# Nxpe5 (Neurexophilin and PC-esterase domain family, member 5) in Mus musculus

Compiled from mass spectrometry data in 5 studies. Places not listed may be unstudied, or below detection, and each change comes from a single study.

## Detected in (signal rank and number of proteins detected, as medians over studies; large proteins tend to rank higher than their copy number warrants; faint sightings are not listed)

- large intestine; rank 2500 of 7300 (1 study)
- colon; rank 1700 of 3300 (2 studies, 1700 to 1800)
- right ventricle; rank 2700 of 5100 (1 study)
- left atrium; rank 2900 of 5500 (1 study)
- right atrium; rank 3500 of 5500 (1 study)
- CD8+ T cells; rank 5000 of 7700 (1 study)